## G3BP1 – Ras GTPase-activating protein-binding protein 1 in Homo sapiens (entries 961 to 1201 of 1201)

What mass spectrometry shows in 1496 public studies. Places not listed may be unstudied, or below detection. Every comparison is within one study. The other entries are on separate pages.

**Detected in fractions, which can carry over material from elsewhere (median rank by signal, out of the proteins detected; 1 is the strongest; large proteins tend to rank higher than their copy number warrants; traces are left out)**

trophectoderm stem cells, extracellular vesicles; no. 580 of 2300 (1 study)
HEK293 cells, polysome fractions 11-20; no. 580 of 2300 (1 study)
U2OS cells, mitochondria; no. 560 of 2100 (1 study)
16HBE14o- cells, microvesicles; no. 760 of 3800 (1 study)
ASC52telo cells, extracellular vesicles; no. 780 of 3700 (1 study)
iPSC-derived motor neurons, synaptosomes; no. 740 of 3300 (1 study)
fetal cortex cerebroids, cellular CHAPS-soluble fraction; no. 680 of 2700 (1 study)
LAPC-4 cells, extracellular vesicles; no. 980 of 5600 (1 study)
HEK293F cells, nucleus; no. 940 of 5100 (1 study)
K562 cells, lysosomes; no. 820 of 3700 (1 study)
fetal cortex cerebroids, insoluble extracellular matrix fraction; no. 690 of 2500 (1 study)
cerebral cortex, microvessels; no. 1100 of 6100 (1 study)
colorectal cancer organoids, culture medium; no. 850 of 3700 (1 study)
fetal cortex cerebroids, soluble ECM fraction; no. 740 of 2800 (1 study)
induced pluripotent stem cells, mitochondria-enriched membranes; no. 850 of 3300 (1 study)
U2OS cells, mitochondria-enriched membranes; no. 920 of 3900 (1 study)
Expi293F cells, extracellular vesicles; no. 800 of 2900 (1 study)
MDA-MB-231 cells, membranes; no. 1000 of 4300 (1 study)
iPSC-derived astrocytes, culture medium; no. 860 of 3100 (1 study)
RPE1 cells, chromatin; no. 1000 of 4600 (1 study)
umbilical vein endothelial cells, mitochondria; no. 840 of 2900 (1 study)
iPSC-derived astrocytes, extracellular vesicles (Homo sapiens with JC polyomavirus); no. 970 of 3600 (1 study)
HBEC34-KT cells, culture medium; no. 1200 of 5000 (1 study)
AMO-1 cells, cell surface; no. 940 of 3300 (1 study)
A549 cells, late endosomes (Homo sapiens with Influenza A virus); no. 1400 of 7200 (1 study)
16HBE14o- cells, microvesicles (Homo sapiens with Mycobacteroides abscessus); no. 1100 of 4500 (1 study)
KBM-7 cells, chromatin; no. 970 of 3200 (1 study)
HEK293 cells, chromatin; no. 1200 of 4500 (1 study)
Huh7 cells, nucleus; no. 1200 of 4200 (1 study)
IMR-90 cells, insoluble fraction; no. 1700 of 7300 (1 study)

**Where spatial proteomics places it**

nucleus; U2OS cells, NCI-H1568 cells, NCI-H1975 cells, NCI-H2009 cells, THP-1 cells, HCT116 cells

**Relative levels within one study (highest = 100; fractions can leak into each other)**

induced pluripotent stem cells 100, neural progenitor cells 64, cortical neurons 21
liver sinusoidal endothelial cells 100, hepatic stellate cells 87, hepatocytes 55, Kupffer cells 22
RS4;11 cells 100, PLB-985 cells 82, UT-7 cells 82, SD-1 cells 80, down to KG-1a cells 1
SK-MEL-1 cells 100, SH-4 cells 90, G-361 cells 73, A375 cells 72, down to RPMI-7951 cells 50
SU.86.86 cells 100, KYSE-270 cells 61, TT cells 54, COR-L24 cells 45
PL45 cells 100, Hs 766T cells 96, MIA PaCa-2 cells 80, AsPC-1 cells 44
SK-BR-3 cells membranes 100, PNT2 cells membranes 80, Caco-2 cells membranes 13
fractions of trophectoderm stem cells: whole 100, extracellular vesicles 51, nanovesicles 36
HLE cells 100, HuH-6 cells 98, HLF cells 97, HuH-1 cells 82, down to PLC/PRF/5 cells 44
SW1990 cells 100, MIA PaCa-2 cells 86, HPAC cells 68, AsPC-1 cells 56, down to PANC-1 cells 45
HLE cells 100, Huh-6 cells 98, HLF cells 96, PH5CH-LTm cells 93, down to PLC/PRF/5 cells 44
PANC-1 cells 100, PANC-1 and stellate cell co-culture 80, pancreatic stellate cells 33
PANC-1 cells 100, PANC-1 and stellate cell co-culture 90, pancreatic stellate cells 38
bone marrow reticulocytes 100, reticulocytes 18
fractions of MDA-MB-231 cells: large extracellular vesicles 100, small extracellular vesicles 71, blebbisomes 43, motile vesicles 33

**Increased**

CR-1-31-B (10 nM, 36 h) vs DMSO [human A375 melanoma cells]: 1.5x (n=4)
EBV infection (2 days) vs uninfected [primary B cells isolated from human peripheral blood and cultured]: 2.2x (n=3)
EBV infection (4 days) vs uninfected [primary B cells isolated from human peripheral blood and cultured]: 2x (n=3)
EBV infection (7 days) vs uninfected [primary B cells isolated from human peripheral blood and cultured]: 1.9x (n=3)
EBV infection (28 days) vs uninfected [primary B cells isolated from human peripheral blood and cultured]: 1.5x (n=3)
bone marrow (immature) reticulocytes vs circulating reticulocytes [human bone marrow reticulocytes vs human circulating reticulocytes isolated from peripheral blood]: 5x (n=4)
TNFa-mix vs untreated [human Caco-2 cells]: 1.6x (n=6)
24 h after BCR stimulation vs before stimulation [primary chronic lymphocytic leukemia B cells from peripheral blood of patients, cultured ex vivo]: 1.6x (n=6)
48 h after BCR stimulation vs before stimulation [primary chronic lymphocytic leukemia B cells from peripheral blood of patients, cultured ex vivo]: 2.2x (n=6)
96 h after BCR stimulation vs before stimulation [primary chronic lymphocytic leukemia B cells from peripheral blood of patients, cultured ex vivo]: 2.1x (n=6)
primary colorectal cancer tumour vs normal colon tissue [formalin-fixed paraffin-embedded tissue from colorectal cancer patients]: 1.5x (n=16)
colorectal cancer tumor vs adjacent normal tissue [colon tissue from colorectal cancer patients]: 1.7x (n=45)
colorectal adenocarcinoma vs matched benign colonic mucosa [colorectal adenocarcinoma tissue of colorectal cancer patients vs colonic mucosa of colorectal cancer patients]: 1.8x (n=15)
invasive carcinoma vs FOXJ1-negative epithelium [laser-microdissected epithelial cells from human fallopian tube lesions and high-grade serous carcinoma]: 1.5x (n=6)
iPSC 201B7 vs parental dermal fibroblasts [human induced pluripotent stem cells 201B7 vs human dermal fibroblasts HDF1388 in culture]: 1.8x (n=3)
lesional vs non-lesional skin of psoriasis patients [laser-microdissected inner epidermis (excluding stratum corneum) of human skin biopsies]: 1.6x (n=8)
lesional psoriasis skin vs healthy control skin [laser-microdissected inner epidermis (excluding stratum corneum) of human skin biopsies]: 1.9x (n=8)
JC polyomavirus infection (day 21) vs mock infection [small extracellular vesicles from the supernatant of human iPSC-derived astrocytes]: 1.8x (n=4)
JC polyomavirus infection (day 28) vs mock infection [small extracellular vesicles from the supernatant of human iPSC-derived astrocytes]: 1.5x (n=4)
hepatocellular carcinoma tumor vs adjacent non-tumor tissue [liver tissue from patients with hepatocellular carcinoma]: 2x (n=124)
hepatocellular carcinoma tumor vs adjacent non-tumorous liver [immune cell-depleted cell pellets (tumor, hepatocyte and stromal cells) from liver tissue of patients with hepatocellular carcinoma]: 1.7x (n=29)
lung adenocarcinoma vs matched adjacent normal lung [surgically resected lung tissue from lung adenocarcinoma patients]: 1.9x (n=22)
M2 macrophages vs monocytes [monocyte-derived myeloid cells from healthy human blood donors vs monocytes from healthy human blood donors]: 1.8x (n=3)
stimulation (anti-CD3/CD28, IL-12, IL-18, 18 h) vs IL-2 only [IL-2 expanded human MAIT cells isolated from blood and cultured]: 1.7x (n=4)
acinar cell carcinoma vs normal [formalin-fixed paraffin-embedded pancreas tissue from people]: 1.9x (n=9)
pancreatoblastoma vs normal [formalin-fixed paraffin-embedded pancreas tissue from people]: 2.1x (n=9)
pancreatic ductal adenocarcinoma vs normal [formalin-fixed paraffin-embedded pancreas tissue from people]: 1.7x (n=9)
12 h after enzymatic dissociation vs undissociated monolayer [human induced pluripotent stem cell-derived retinal pigment epithelium monolayers]: 1.5x (n=3)
48 h after enzymatic dissociation vs undissociated monolayer [human induced pluripotent stem cell-derived retinal pigment epithelium monolayers]: 1.9x (n=3)
psoriatic lesional skin vs healthy skin [skin biopsies of human volunteers and psoriasis patients]: 2.6x (n=5)
lesional vs normally looking skin of psoriasis patients [skin biopsies of human volunteers and psoriasis patients]: 2.1x (n=5)
TNF plus cycloheximide (24 h) vs before treatment [culture supernatant of human THP-1 cells]: 2.2x (n=4)

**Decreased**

22Rv1 prostate cancer cells vs benign RWPE-1 cells, both in MEM [human 22Rv1 prostate cancer cells vs human RWPE-1 benign prostate epithelial cells]: 1.6x (n=3)
ITM2B knockdown vs control [migrasomes purified from human 786-O renal carcinoma cells]: 1.5x (n=3)
osteogenic induction for 14 days vs growth medium (day 0), mock control cells [human ASC/TERT1 adipose-derived mesenchymal stem cells carrying an empty vector]: 1.7x (n=3)
COVID-19 patients vs healthy controls [high-abundance-protein-depleted serum from adult humans]: 1.7x (n=7)
TWS119 (7 µmol/L) vs DMSO [chronically stimulated human primary CD8+ T cells expanded in culture]: 2.5x (n=3)
day 25 vs day 0 of differentiation [human cerebral organoids derived from stem cells]: 1.6x (n=4)
day 43 vs day 0 of differentiation [human cerebral organoids derived from stem cells]: 1.7x (n=4)
day 70 vs day 0 of differentiation [human cerebral organoids derived from stem cells]: 2.1x (n=4)
day 120 vs day 0 of differentiation [human cerebral organoids derived from stem cells]: 2.2x (n=4)
differentiated cells vs stem cells [differentiated epithelial cells of human colon organoids grown in vitro vs stem cells of human colon organoids grown in vitro]: 1.6x (n=3)
neurons vs neural progenitor cells [cortical neurons differentiated from human induced pluripotent stem cells vs neural progenitor cells differentiated from human induced pluripotent stem cells]: 3.2x (n=6)
cortical organoids (IDMA medium) vs undifferentiated iPSCs [10-week cortical organoids differentiated from human induced pluripotent stem cells vs human induced pluripotent stem cells (UCLiOO017-A-1 line)]: 14x (n=3)
cortical organoids (BrainPhys medium) vs undifferentiated iPSCs [10-week cortical organoids differentiated from human induced pluripotent stem cells vs human induced pluripotent stem cells (UCLiOO017-A-1 line)]: 27x (n=3)
14 days of differentiation (PBS) vs undifferentiated [human neural stem cells differentiated in culture for 14 days vs human neural stem cells in culture]: 1.6x (n=3)
30 days of differentiation vs undifferentiated stem cells [human neocortex-derived neuroepithelial stem cell cultures]: 1.9x (n=3)
60 days of differentiation vs undifferentiated stem cells [human neocortex-derived neuroepithelial stem cell cultures]: 4.2x (n=3)
90 days of differentiation vs undifferentiated stem cells [human neocortex-derived neuroepithelial stem cell cultures]: 3.4x (n=3)
120 days of differentiation vs undifferentiated stem cells [human neocortex-derived neuroepithelial stem cell cultures]: 2x (n=2)
embryoid body differentiation vs undifferentiated stem cells [embryoid bodies differentiated from human H9 embryonic stem cells vs human H9 embryonic stem cells]: 1.6x (n=3)
embryoid body differentiation vs undifferentiated stem cells [embryoid bodies differentiated from human HS980 embryonic stem cells vs human HS980 embryonic stem cells]: 1.4x (n=3)
Barrett's esophagus vs normal esophagus [esophageal biopsies from humans]: 2.2x (n=5)
doxycycline-induced EWSR1-ERG knockdown vs untreated [human EW-3 Ewing sarcoma cells with doxycycline-inducible EWSR1-ERG shRNA]: 1.6x (n=3)
cerebral amyloid angiopathy vs non-demented controls (Braak 0-3) [frontal cortex tissue homogenates from human donors]: 1.7x (n=5)
HSV-1 infection 48 h vs 0 h [human gingival fibroblasts cultured in vitro]: 1.6x (n=3)
HSV-1 infection 72 h vs 0 h [human gingival fibroblasts cultured in vitro]: 1.7x (n=3)
Httex1 72Q vs Httex1 16Q [urea-soluble insoluble fraction of human HEK293 cells transfected with huntingtin exon 1 constructs]: 2x (n=3)
MRPS27 knockout vs wild type [human HEK293 cells]: 1.5x (n=4)
MRPS31 knockout vs wild type [human HEK293 cells]: 1.7x (n=4)
chronic heat stress 39 °C for 4 days vs 37 °C, Hsp90β knockout [human HEK293T cells]: 1.5x (n=3)
DMAC1 knockout vs wild type [human HEK293T cells]: 1.8x (n=3)
14 days on 2D polystyrene vs day 0 [CD34-positive hematopoietic stem cells from mobilized peripheral blood of healthy donors, expanded in vitro]: 1.7x (n=4)
14 days on 3D PDMS scaffolds vs day 0 [CD34-positive hematopoietic stem cells from mobilized peripheral blood of healthy donors, expanded in vitro]: 1.7x (n=4)
day 12 of hepatogenic differentiation vs day 0 undifferentiated [human induced pluripotent stem cells undergoing hepatogenic differentiation]: 4.2x (n=4)
day 12 of HC3X differentiation vs day 0 undifferentiated [human induced pluripotent stem cells undergoing hepatogenic differentiation]: 4.7x (n=4)
day 20 of HC3X differentiation vs day 0 undifferentiated [human induced pluripotent stem cells undergoing hepatogenic differentiation]: 5.6x (n=4)
HK83 Δtle5 Δglh vs wild-type HK83, both with A. actinomycetemcomitans JP2 [immortalized human gingival keratinocyte HGEK-16 cells]: 1.6x (n=6)
ATRA (10 µM, 72 h) vs no ATRA, wild type [human HL-60 cells]: 3x (n=2)
Torin2 (24 h) vs DMSO [human HMC3 microglial cells]: 1.6x (n=3)
miR-940 overexpression vs control pre-miR transfection [human HT-1080 fibrosarcoma cells]: 1.5x (n=4)
ionizing radiation-induced senescence vs proliferating cells [human hTERT RPE-1 retinal pigment epithelial cells]: 1.8x (n=4)
poliovirus (3 h) vs mock [polysomes isolated from human Huh7 cells]: 4.6x (n=3)
poliovirus (4 h) vs mock [polysomes isolated from human Huh7 cells]: 25x (n=3)
day 7 vs day 0 of differentiation [human imBMEP-A immortalized bone marrow erythroid progenitor cells]: 2.5x (n=8)
induced hepatocytes vs iPSCs, both control [induced hepatocytes differentiated from human iPSCs in culture vs human induced pluripotent stem cells]: 2.2x (n=5)
Ngn2-induced neurons (18 days) vs hiPSCs [human hiPSC-derived Ngn2-induced neurons vs human hiPSCs]: 4x (n=2)
differentiation time point 10 vs time point 1 [human iPSC-derived NGN2-induced glutamatergic neurons]: 2.2x (n=2)
day 2 vs day 0 of neuronal differentiation [H9 human embryonic stem cells differentiating into induced neurons by NGN2 induction]: 1.5x (n=2)
day 4 vs day 0 of neuronal differentiation [H9 human embryonic stem cells differentiating into induced neurons by NGN2 induction]: 2.1x (n=2)
day 6 vs day 0 of neuronal differentiation [H9 human embryonic stem cells differentiating into induced neurons by NGN2 induction]: 2.3x (n=2)
day 8 vs day 0 of neuronal differentiation [H9 human embryonic stem cells differentiating into induced neurons by NGN2 induction]: 2.5x (n=2); this study has 2 more such comparisons
9 days of differentiation vs undifferentiated iPSCs [human iPSC-derived NGN2-induced glial-free excitatory neurons (igNeurons) differentiated from iPSCs]: 3.8x (n=3)
day 40 neurons vs undifferentiated iPSCs [human iPSC-derived NGN2-induced glial-free excitatory neurons (igNeurons) differentiated from iPSCs]: 7.6x (n=3)
day 7 of neuronal induction vs undifferentiated iPSCs [human iPSC-derived cells carrying doxycycline-inducible NGN2, cultured feeder-free]: 3x (n=3)
day 14 of neuronal induction vs undifferentiated iPSCs [human iPSC-derived cells carrying doxycycline-inducible NGN2, cultured feeder-free]: 4.1x (n=3)
day 60 vs day 5 of maturation, wild type [human iPSC-derived cardiomyocytes]: 5.3x (n=3)
day 60 vs day 5 of maturation, cTnC D65A mutant [human iPSC-derived cardiomyocytes]: 3.8x (n=3)
day 17 of differentiation vs day 0 [human induced pluripotent stem cells differentiated into keratinocytes in culture]: 2.5x (n=5)
day 3 of neuronal differentiation vs undifferentiated iPSCs [human KOLF2.1J iPSCs differentiated into neurons in culture]: 2.2x (n=5)
day 7 of neuronal differentiation vs undifferentiated iPSCs [human KOLF2.1J iPSCs differentiated into neurons in culture]: 4.3x (n=5)
day 10 of neuronal differentiation vs undifferentiated iPSCs [human KOLF2.1J iPSCs differentiated into neurons in culture]: 5.3x (n=5)
day 14 of neuronal differentiation vs undifferentiated iPSCs [human KOLF2.1J iPSCs differentiated into neurons in culture]: 7.1x (n=5); this study has 2 more such comparisons
day 3 vs day 0 of doxycycline-induced NGN3 differentiation [human NGN3-inducible iPSC-derived neurons (NGN3m line) differentiated in culture]: 1.7x (n=3)
day 5 vs day 0 of doxycycline-induced NGN3 differentiation [human NGN3-inducible iPSC-derived neurons (NGN3m line) differentiated in culture]: 2.8x (n=3)
day 5 vs day 3 of doxycycline-induced NGN3 differentiation [human NGN3-inducible iPSC-derived neurons (NGN3m line) differentiated in culture]: 1.6x (n=3)
day 7 of differentiation vs day 0 iPSCs [human Ff-I01 iPSCs differentiated into hepatocyte-like cells in 2D culture]: 1.7x (n=3)
day 9 of differentiation vs day 0 iPSCs [human Ff-I01 iPSCs differentiated into hepatocyte-like cells in 2D culture]: 1.4x (n=3)
day 11 of differentiation vs day 0 iPSCs [human Ff-I01 iPSCs differentiated into hepatocyte-like cells in 2D culture]: 1.8x (n=3)
day 13 of differentiation vs day 0 iPSCs [human Ff-I01 iPSCs differentiated into hepatocyte-like cells in 2D culture]: 2.4x (n=3); this study has 2 more such comparisons
apical-out suspension culture vs Matrigel culture, both in differentiation medium for 6 days [human jejunal enteroids derived from adult stem cells]: 1.7x (n=4)
PMA vs untreated, in SNORD127-inactivated cells [human K562 cells with SNORD127 gene inactivated]: 1.7x (n=3)
ATP6V1E1 knockdown vs non-targeting control [lysosomes isolated by Lyso-IP from human K562 CRISPRi cells (total lysosomal extract)]: 1.4x (n=3)
differentiation day 1 (24 h) vs proliferating myoblasts (day -1) [immortalized human KM155C25 skeletal muscle satellite cells]: 1.4x (n=3)
differentiation day 2 (48 h) vs proliferating myoblasts (day -1) [immortalized human KM155C25 skeletal muscle satellite cells]: 1.4x (n=3)
differentiation day 3 (72 h) vs proliferating myoblasts (day -1) [immortalized human KM155C25 skeletal muscle satellite cells]: 1.5x (n=3)
differentiation day 4 (96 h) vs proliferating myoblasts (day -1) [immortalized human KM155C25 skeletal muscle satellite cells]: 1.6x (n=3)
LNCaP prostate cancer cells vs benign RWPE-1 cells, both in MEM [human LNCaP prostate cancer cells vs human RWPE-1 benign prostate epithelial cells]: 2x (n=3)
compound T (48 h) vs DMSO [human LNCaP cells]: 1.6x (n=3)
day 15 of differentiation vs day 0, wild type [human LUHMES cells differentiated towards neurons in culture]: 2.8x (n=3)
fibrotic uninvolved airways vs non-fibrotic control airways [airway cells laser-microdissected from human lung tissue sections]: 1.6x (n=6)
fibrotic honeycomb airways vs non-fibrotic control airways [airway cells laser-microdissected from human lung tissue sections]: 1.5x (n=6)
STARD7 shRNA knockdown vs control shRNA [human MCF7 breast cancer cells]: 2.3x (n=3)
long-term estrogen deprivation vs parental regular medium [human MCF7 breast cancer cells]: 1.5x (n=3)
NEDD4 siRNA knockdown vs control siRNA [human MDA-MB-231 breast cancer cells]: 1.4x (n=3)
palbociclib (7 days) vs DMSO, in serum-containing medium [human MDA-MB-231 breast cancer cells]: 1.9x (n=2)
palbociclib (7 days) vs DMSO, serum-free medium for the last 24 h [human MDA-MB-231 breast cancer cells]: 1.5x (n=3)
doxycycline-induced EWSR1-FLI1 knockdown vs untreated [human MHH-ES-1 Ewing sarcoma cells with doxycycline-inducible EWSR1-FLI1 shRNA]: 1.5x (n=3)
100 nM crenolanib vs DMSO control [human MOLM-14 acute myeloid leukemia cells]: 1.3x (n=3)
crenolanib plus HPI-1 combination vs DMSO control [human MOLM-14 acute myeloid leukemia cells]: 1.3x (n=3)
differentiation time point 10 vs time point 1 [human iPSC-derived patterned motor neurons]: 2.4x (n=2)
day 21 neural stem cells vs day 0 iPSCs [3D neural stem cell spheroids derived from human SBAD2 iPSCs by neural induction vs human SBAD2 induced pluripotent stem cells]: 1.6x (n=5)
5 uM brequinar (7 days) vs DMSO [human PaTu-8902 pancreatic cancer cells]: 1.4x (n=3)
PC3 prostate cancer cells vs benign RWPE-1 cells, both in MEM [human PC3 prostate cancer cells vs human RWPE-1 benign prostate epithelial cells]: 2x (n=3)
cisplatin-induced drug-resistant cells vs parental [single human PC3 prostate cancer cells]: 1.8x (n=72)
day 3 vs day 0 of neuronal induction, 2D culture [human ReNcell neural stem cells differentiated into neurons]: 2x (n=2)
day 8 vs day 0 of neuronal induction, 2D culture [human ReNcell neural stem cells differentiated into neurons]: 2.2x (n=2)
day 18 vs day 0 of neuronal induction, 2D culture [human ReNcell neural stem cells differentiated into neurons]: 2.1x (n=2)
day 3 vs day 0 of neuronal induction, 3D culture [human ReNcell neural stem cells differentiated into neurons]: 1.6x (n=2); this study has 2 more such comparisons
palbociclib 6 days vs 2 days [human RPE1 cells arrested in G1 with palbociclib]: 1.3x (n=3)
retinoic acid in 10% FBS for 6 days vs undifferentiated [human SH-SY5Y neuroblastoma cells]: 1.8x (n=3)
retinoic acid then retinoic acid plus TPA in 10% FBS for 6 days vs undifferentiated [human SH-SY5Y neuroblastoma cells]: 2x (n=3)
retinoic acid in 3% FBS for 6 days vs undifferentiated [human SH-SY5Y neuroblastoma cells]: 2.3x (n=3)
retinoic acid then retinoic acid plus TPA in 3% FBS for 6 days vs undifferentiated [human SH-SY5Y neuroblastoma cells]: 1.7x (n=3)
differentiation for 10 days vs undifferentiated, wild type [human SH-SY5Y neuroblastoma cells]: 1.7x (n=3)
periprosthetic joint infection vs non-infectious arthroplasty failure [sonicate fluid from arthroplasty components removed at revision surgery from people]: 2.1x (n=24)
hypoxia vs normoxia, both at pH 6.4 [human SW1222 colorectal cancer cells]: 1.7x (n=3)
oxaliplatin vs untreated, both with OGT knockdown [human SW620 colorectal cancer cells]: 1.8x (n=3)
hypospermatogenesis vs obstructive azoospermia with normal spermatogenesis [formalin-fixed paraffin-embedded testis biopsies from men with azoospermia]: 1.6x (n=9)
Sertoli cell only syndrome vs obstructive azoospermia with normal spermatogenesis [formalin-fixed paraffin-embedded testis biopsies from men with azoospermia]: 3.3x (n=9)
Sertoli cell only syndrome vs hypospermatogenesis [formalin-fixed paraffin-embedded testis biopsies from men with azoospermia]: 1.8x (n=9)
20 nm ammonium gold nanoparticles (15 µg/mL, 24 h) vs untreated [undifferentiated human THP-1 monocytic cells]: 1.6x (n=3)
MVA infection (12 h) vs mock-infected (12 h) [PMA-differentiated human THP-1 macrophages]: 1.3x (n=2)
MVA infection with cytosine arabinoside (12 h) vs mock-infected (12 h) [PMA-differentiated human THP-1 macrophages]: 1.3x (n=2)
PMA-differentiated M0 macrophages vs undifferentiated THP-1 monocytes [PMA-differentiated human THP-1 macrophages vs human THP-1 cells]: 1.5x (n=3)
lytic reactivation vs latent, both UV-crosslinked [XRNAX interphase extracts from KSHV-infected human TREx-BCBL1-RTA cells]: 1.7x (n=2)
aging vs control [human WI-38 fibroblast cells]: 1.7x

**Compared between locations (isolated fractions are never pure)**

embryonal carcinoma cells vs foreskin fibroblasts [Homo sapiens]: 2x higher (n=3)
late vs early endosomes, infected without amphotericin B [Homo sapiens A549 cells]: 1.8x lower (n=3)
P1 subpopulation vs unfractionated bulk sEVs [Homo sapiens cardiac progenitor cells extracellular vesicles]: 2x lower (n=4)
cortical plate vs ventricular zone [microdissected layers of human developing neocortex]: 2.1x lower (n=4, technical repeats)
nucleus vs cytoplasm in mock-infected cells [Homo sapiens cultured cells]: 2.1x higher (n=4)
fibroblasts vs iPSCs [Homo sapiens]: 1.4x lower (n=3)
nuclear vs cytoplasmic fraction, mock-infected [Homo sapiens foreskin fibroblasts]: 3.1x lower (n=3)
plasma membrane vs crude membrane in hCMEC/D3 cells [Homo sapiens hCMEC/D3 cells]: 1.7x lower (n=3)
nuclear fraction vs cytoplasmic fraction [Homo sapiens HEK293F cells]: 3.1x lower (n=4)
100,000 g pellet vs 10,000 g pellet [extracellular vesicles from conditioned medium of human Jurkat cells]: 2.2x lower (n=3)
MoVes vs small EVs [extracellular vesicles from human MDA-MB-231 breast cancer cells]: 2.1x lower (n=3)
hSYN1::dTomato+ neurons vs SOX2::EGFP+ progenitors at day 40 [Homo sapiens]: 1.4x lower (n=3)
stroma vs tumor epithelium [Homo sapiens]: 2.3x lower (n=15)
skull vs pelvis [Homo sapiens]: 1.5x lower (n=15)
skull vs vertebra [Homo sapiens]: 1.6x lower (n=15)
small extracellular vesicles vs cell lysate [human SW480 colorectal cancer cells]: 22x lower (n=3)
large extracellular vesicles vs cell lysate [human SW480 colorectal cancer cells]: 7.8x lower (n=3)
small membrane-bound remnants vs cell lysate [human SW480 colorectal cancer cells]: 3.4x lower (n=3)
large extracellular vesicles vs cell lysate [human SW620 colorectal cancer cells]: 24x lower (n=3)
small membrane-bound remnants vs cell lysate [human SW620 colorectal cancer cells]: 4.8x lower (n=3)
extruded nanovesicles vs whole cell lysate [Homo sapiens trophectoderm stem cells]: 3.1x lower (n=5)
extracellular vesicles vs whole cell lysate [Homo sapiens trophectoderm stem cells]: 1.7x lower (n=6)

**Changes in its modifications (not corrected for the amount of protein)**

K353 acetylation (Q13283): HDAC3 knockout with catalytically inactive HDAC3 vs wild type [human HAP1 cells]: 1.3x lower (n=3)
K376 acetylation (Q13283): HDAC3 knockout with catalytically inactive HDAC3 vs wild type [human HAP1 cells]: 1.5x higher (n=3)
S149 phosphorylation (Q13283): CT45 siRNA vs control siRNA, untreated [human 59M ovarian cancer cells]: 1.7x lower (n=4)
S149 phosphorylation (Q13283): activation for 6 h vs unstimulated [human Jurkat T cells]: 1.6x lower (n=3)
S149 phosphorylation (Q13283): activation for 18 h vs unstimulated [human Jurkat T cells]: 1.6x higher (n=3)
S149 phosphorylation (Q13283): 2 µM rosiglitazone vs solvent control [differentiated human SGBS adipocytes at day 12]: 10x higher (n=4)
S149 phosphorylation (Q13283): differentiated adipocytes (solvent) vs preadipocytes [differentiated human SGBS adipocytes at day 12 vs human SGBS preadipocytes]: 5.2x lower (n=4)
S149 phosphorylation (Q13283): LB-100 (4 µM, 12 h) vs untreated [human SW-480 colorectal adenocarcinoma cells]: 1.7x lower (n=4)
S230 phosphorylation (Q13283): vvDD-IL2 vaccinia virus infection vs mock [human PANC-1 pancreatic carcinoma cells]: 3.1x higher (n=4)
S230 phosphorylation (Q13283): DYRK1A(WT)-SFB overexpression vs parental [human RPE-1 retinal pigment epithelial cells]: 1.4x higher (n=4)
S230 phosphorylation (Q13283): kinase-dead DYRK1A(K188R)-SFB vs wild-type DYRK1A-SFB overexpression [human RPE-1 retinal pigment epithelial cells]: 1.6x lower (n=4)
S231 phosphorylation (Q13283): activation for 18 h vs unstimulated [human Jurkat T cells]: 1.8x higher (n=3)
S231 phosphorylation (Q13283): 10 µM ALGERNON (72 h) vs untreated [human U251 glioblastoma cells]: 1.7x lower (n=4)
S232 phosphorylation (Q13283): kinase-dead DYRK1A(K188R)-SFB vs wild-type DYRK1A-SFB overexpression [human RPE-1 retinal pigment epithelial cells]: 1.3x lower (n=4)
S232 phosphorylation (Q13283): 2 µM rosiglitazone vs solvent control [differentiated human SGBS adipocytes at day 12]: 2x higher (n=4)
S232 phosphorylation (Q13283): 8 days vs 0 min of differentiation [human pluripotent stem cells differentiating into cerebral organoids]: 1.4x lower (n=4)
S250 phosphorylation (Q13283): 30 min anti-IgM stimulation vs unstimulated, both with DMSO solvent [human BL-2 Burkitt lymphoma cells]: 1.8x higher (n=2)
S250 phosphorylation (Q13283): 10% serum (10 min) vs untreated [human cardiac myocytes (HCM) in culture]: 2.5x higher (n=4)
S250 phosphorylation (Q13283): 10% serum (10 min) vs untreated [human HaCaT cells]: 1.8x higher (n=4)
S250 phosphorylation (Q13283): 10% serum (10 min) vs untreated [human ML-1 cells]: 3.4x higher (n=4)
S250 phosphorylation (Q13283): vvDD-IL2 vaccinia virus infection vs mock [human PANC-1 pancreatic carcinoma cells]: 2.2x higher (n=4)
S339 phosphorylation (Q13283): 10% serum (10 min) vs untreated [human ML-1 cells]: 3.1x higher (n=4)
S7 phosphorylation (Q13283): vvDD-IL2 vaccinia virus infection vs mock [human PANC-1 pancreatic carcinoma cells]: 1.8x lower (n=4)
T241 phosphorylation (Q13283): ionizing irradiation vs untreated, RNA-Bee lysis [human U2OS osteosarcoma cells]: 6x lower (n=3)
Y125 tyrosine phosphorylation (Q13283): CSK inhibitor (120 min) vs DMSO [human TMD8 B-cell lymphoma cells]: 1.8x higher (n=3)
Y56 tyrosine phosphorylation (Q13283): CSK inhibitor (15 min) vs DMSO [human TMD8 B-cell lymphoma cells]: 2.1x higher (n=3)